Title: Danio rerio echdc2 – Enoyl CoA hydratase domain-containing 2 [Q5TYQ4]

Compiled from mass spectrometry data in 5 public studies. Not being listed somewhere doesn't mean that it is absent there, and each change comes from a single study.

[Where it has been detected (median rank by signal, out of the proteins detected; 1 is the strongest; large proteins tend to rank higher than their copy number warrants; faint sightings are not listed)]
  sperm — rank 400 of 4700 (1 study)
  liver — rank 1600 of 5200 (1 study)
  atrium — rank 2200 of 5300 (1 study)
  larva — rank 2500 of 6000 (1 study)
  ventricle — rank 2300 of 5000 (1 study)
  larval trunk — rank 3900 of 5700 (1 study)